LOC100217223 (Diaminopimelate decarboxylase) in Zea mays

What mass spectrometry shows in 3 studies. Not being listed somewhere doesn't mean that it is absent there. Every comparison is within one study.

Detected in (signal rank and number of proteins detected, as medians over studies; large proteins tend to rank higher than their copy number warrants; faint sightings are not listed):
leaf; rank 280 of 1400 (2 studies)
root; rank 920 of 3100 (2 studies, 640 to 1200)

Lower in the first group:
low nitrogen (10% N) vs high nitrogen (100% N) [leaves of popcorn inbred line P2 (high nitrogen use efficiency) at V6 stage]: 2.9x (n=3)